BUD16, Putative pyridoxal kinase BUD16, Saccharomyces cerevisiae

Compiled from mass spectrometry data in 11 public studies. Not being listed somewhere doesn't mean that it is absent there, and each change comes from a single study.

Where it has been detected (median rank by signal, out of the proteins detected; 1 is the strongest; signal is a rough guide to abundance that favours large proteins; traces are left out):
• cultured cells: no. 2300 of 3700 (8 studies, middle half 2000 to 2500)

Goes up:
• 2 h recovery vs YPE growth, wild type, in Saccharomyces cerevisiae cells: 1.6× (n=3)
• desiccated and rehydrated soluble fraction vs total lysate, in clarified lysate of Saccharomyces cerevisiae BY4742 cells from log-phase culture: 1.6× (n=3)

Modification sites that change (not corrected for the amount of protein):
• S9 phosphorylation (P39988): 8 days of starvation vs exponential growth, both untreated, in Saccharomyces cerevisiae cells grown in SD medium: quantified only in day 8 untreated (n=3)